**Equus caballus HSPA2 – Heat shock-related 70 kDa protein 2**

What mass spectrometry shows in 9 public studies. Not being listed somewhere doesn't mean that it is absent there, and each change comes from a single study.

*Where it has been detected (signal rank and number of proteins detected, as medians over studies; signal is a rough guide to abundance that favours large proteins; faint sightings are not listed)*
- sperm: rank 36 of 190 (2 studies, 26 to 47)
- seminal plasma: rank 68 of 550 (1 study)
- articular cartilage: rank 170 of 3000 (1 study)
- right atrium: rank 170 of 3000 (1 study)
- left atrium: rank 170 of 2800 (2 studies, 110 to 230)
- left ventricle: rank 220 of 2700 (1 study)
- superficial digital flexor tendon: rank 350 of 4600 (1 study)
- deep digital flexor tendon: rank 410 of 3900 (1 study)
- common digital extensor tendon: rank 500 of 3800 (1 study)
- myofibroblasts: rank 800 of 3200 (1 study)
- endometrium: rank 1100 of 2000 (1 study)

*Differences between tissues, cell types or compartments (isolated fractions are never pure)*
- Equus caballus; superficial digital flexor tendon vs common digital extensor tendon: 1.6× higher (n=19)